# Prkaa1 (5'-AMP-activated protein kinase catalytic subunit alpha-1) in Rattus norvegicus [P54645]

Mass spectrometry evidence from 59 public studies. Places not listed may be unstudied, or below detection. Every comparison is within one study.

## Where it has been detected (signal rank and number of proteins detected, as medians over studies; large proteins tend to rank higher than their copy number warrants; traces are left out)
cerebellar white matter | no. 1100 of 4900 (1 study)
cerebellum molecular layer | no. 1200 of 5100 (1 study)
INS-1 832/13 cells | no. 1100 of 3200 (1 study)
neurointermediate lobe of pituitary | no. 1600 of 7400 (2 studies)
NR8383 macrophages | no. 700 of 1300 (1 study)
skeletal muscle | no. 1200 of 3400 (1 study)
lateral septum | no. 1300 of 3800 (1 study)
INS-1E cells | no. 2200 of 10000 (1 study)
INS-1 cells | no. 1600 of 5000 (1 study)
NR8383 cells | no. 1400 of 3700 (2 studies, 680 to 2100)
spinal cord | no. 1700 of 5500 (4 studies, 1400 to 2100)
lung | no. 1600 of 5100 (3 studies, 1600 to 2600)
nucleus accumbens | no. 1800 of 5900 (2 studies, 1600 to 2000)
primitive heart tube | no. 2100 of 7100 (1 study)
cultured neuronal cells | no. 2000 of 6300 (1 study)
C6 cells | no. 910 of 1300 (1 study)
astrocytes | no. 1700 of 3700 (1 study)
trigeminal ganglion | no. 2000 of 4800 (1 study)
spleen | no. 1500 of 2600 (1 study)
left atrium | no. 2200 of 5600 (1 study)
right atrium | no. 2200 of 5700 (1 study)
frontal cortex | no. 2400 of 6700 (1 study)
thymus | no. 1800 of 3800 (1 study)
heart primordium | no. 2500 of 7200 (1 study)
heart | no. 2400 of 6400 (3 studies, 2400 to 2600)
liver | no. 1900 of 3600 (8 studies, middle half 1600 to 2300)
PC12 cells | no. 2100 of 3600 (3 studies, 1000 to 2100)
hippocampus | no. 2600 of 5200 (6 studies, 2200 to 3800)
prostate | no. 2200 of 3900 (1 study)
cardiomyocytes | no. 2700 of 5500 (1 study)
medial amygdala | no. 2500 of 4500 (1 study)
cortical neurons | no. 2500 of 4700 (1 study)
right ventricle | no. 2700 of 5300 (1 study)
medial prefrontal cortex | no. 2500 of 4500 (1 study)
bone marrow mesenchymal stromal cells | no. 3200 of 7300 (1 study)
left ventricle | no. 2800 of 5400 (1 study)
glomerulus | no. 3000 of 6200 (1 study)
brain | no. 2400 of 3900 (3 studies, 1900 to 3100)
kidney | no. 2800 of 5100 (5 studies, 1900 to 3300)
submandibular gland | no. 2700 of 4700 (1 study)
heart left ventricle | no. 2500 of 3900 (1 study)
RCS cells | no. 2300 of 3400 (1 study)
kidney tubules | no. 3100 of 5900 (1 study)

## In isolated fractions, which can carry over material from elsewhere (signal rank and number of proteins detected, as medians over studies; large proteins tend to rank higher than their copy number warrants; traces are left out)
L6 myoblasts, membranes | no. 1300 of 6200 (1 study)
INS-1E cells, nucleus | no. 2300 of 9300 (1 study)
INS-1E cells, membranes | no. 2500 of 9300 (1 study)

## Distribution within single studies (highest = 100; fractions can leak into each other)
skeletal muscle 100, lung 36, kidney 29, testis 8
tumor cell spheroids 100, angiotumoroids 57, microvascular fragment spheroids 50

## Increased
3 days of differentiation vs undifferentiated myoblasts — membrane-enriched fraction of rat L6 myoblast cell line differentiated into myotubes — 1.3× (n=3)
7-day myotubes vs undifferentiated myoblasts — membrane-enriched fraction of rat L6 myoblast cell line differentiated into myotubes — 1.8× (n=3)
ATG5 knockout vs wild type — rat PC12 cells (total cell lysate) — 1.6× (n=3)

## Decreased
angiotumoroid (tumor cells plus microvascular fragments) vs tumor cell spheroid — angiotumoroids of primary rat breast tumor cells co-cultured with adipose-derived microvascular fragments in low-attachment culture vs spheroids of primary rat breast tumor cells grown in low-attachment culture — 1.8× (n=4)

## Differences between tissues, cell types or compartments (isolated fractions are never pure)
membrane fraction vs total lysate — Rattus norvegicus INS-1E cells — 1.7× lower (n=3)
left atrium vs left ventricle — heart tissue of rats — 1.5× higher (n=3)
leg muscle vs kidney — Rattus norvegicus — 3.8× higher (n=4)

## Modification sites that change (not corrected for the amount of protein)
S496 phosphorylation (P54645): DNP vs untreated — differentiated rat L6 myotubes — 3× higher (n=4)
S496 phosphorylation (P54645): aripiprazole vs untreated — differentiated rat L6 myotubes — 1.6× higher (n=4)
S496 phosphorylation (P54645): thapsigargin vs untreated — differentiated rat L6 myotubes — 1.9× higher (n=4)
S496 phosphorylation (P54645): TPA vs untreated — differentiated rat L6 myotubes — 2.8× higher (n=3)
S496 phosphorylation (P54645): hyperosmotic stress vs untreated — differentiated rat L6 myotubes — 5.2× higher (n=3)
S508 phosphorylation (P54645): hyperosmotic stress vs untreated — differentiated rat L6 myotubes — 2.7× higher (n=3)
S517 phosphorylation (P54645): aripiprazole vs untreated — differentiated rat L6 myotubes — quantified only in aripiprazole (n=4)
S524 phosphorylation (P54645): aripiprazole vs untreated — differentiated rat L6 myotubes — 4.9× higher (n=4)
S527 phosphorylation (P54645): DNP vs untreated — differentiated rat L6 myotubes — 9× higher (n=4)